Title: PS 40:3

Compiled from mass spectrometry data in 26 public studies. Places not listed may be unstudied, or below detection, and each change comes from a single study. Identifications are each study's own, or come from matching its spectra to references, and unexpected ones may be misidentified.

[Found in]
  liver (Mus musculus) [5 studies]
  blood plasma (Homo sapiens) [2 studies]
  shoot (Arabidopsis thaliana) [1 study]
  leaf (Arabidopsis thaliana) [1 study]
  root (Arabidopsis thaliana) [1 study]
  BT-549 cells (Homo sapiens) [1 study]
  hepatocytes (Homo sapiens) [1 study]
  brain organoids (Homo sapiens) [1 study]
  MIA PaCa-2 cells (Homo sapiens) [1 study]
  frontal cortex (Homo sapiens) [1 study]
  RCC4 cells (Homo sapiens) [1 study]
  kidney (Mus musculus) [1 study]
  retina (Mus musculus) [1 study]
  sciatic nerve (Mus musculus) [1 study]
  blood plasma (Mus musculus) [1 study]
  epididymal adipose tissue (Mus musculus) [1 study]
  cerebral cortex (Mus musculus) [1 study]
  skeletal muscle (Mus musculus) [1 study]
  RAW264.7 cells (Mus musculus) [1 study]
  entorhinal cortex (Mus musculus) [1 study]
  primary visual cortex (Mus musculus) [1 study]
  CH12 cells (Mus musculus) [1 study]
  brain (Mus musculus) [1 study]
  spinal cord (Mus musculus) [1 study]
  embryonic cerebral cortex (Mus musculus) [1 study]
  leaf (Ocimum basilicum) [1 study]
  fruit (Solanum lycopersicum) [1 study]
  cultured cells (Trypanosoma brucei brucei) [1 study]

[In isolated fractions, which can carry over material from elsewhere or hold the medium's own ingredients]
  corpus luteum, lipid droplets (Bos taurus) [1 study]
  frontal cortex, extracellular vesicles (Homo sapiens) [1 study]
  RAW264.7 cells, dense microsomes (Mus musculus) [1 study]
  RAW264.7 cells, mitochondria (Mus musculus) [1 study]
  RAW264.7 cells, nucleus (Mus musculus) [1 study]
  RAW264.7 cells, plasma membrane (Mus musculus) [1 study]

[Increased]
  maternal high-fat diet vs maternal control diet, offspring on control diet, in liver of adult male C57BL/6 mice: 1.8x (n=5)

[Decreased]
  diabetic kidney disease vs healthy control, in blood plasma of adult human donors: 1.5x (n=15)
  Cre-positive (Myrf loss) vs Cre-negative, 18 weeks after tamoxifen, in brain of Plp1-iCKO-Myrf mice: 1.6x (n=6)
  fatty acid-enriched medium vs untreated, in cultured primary human hepatocytes: 2.1x (n=4)
  macrophage Hif1a knockout vs wild type, maternal high-fat diet and control diet for offspring, in liver of adult male C57BL/6 mice: 1.9x (n=5)
  high cholesterol/high fat diet vs normal diet, both Ldlr knockout, in thioglycollate-elicited peritoneal macrophages of male mice: 2.5x (n=9)
  aged (112 weeks) vs young (8 weeks), in femoral muscle of male C57BL/6J mice: 1.7x (n=5)
  Cre-positive (Myrf loss) vs Cre-negative, 12 weeks after tamoxifen, in spinal cord of Plp1-iCKO-Myrf mice: 1.8x (n=5)
  Cre-positive (Myrf loss) vs Cre-negative, 18 weeks after tamoxifen, in spinal cord of Plp1-iCKO-Myrf mice: 2.4x (n=8)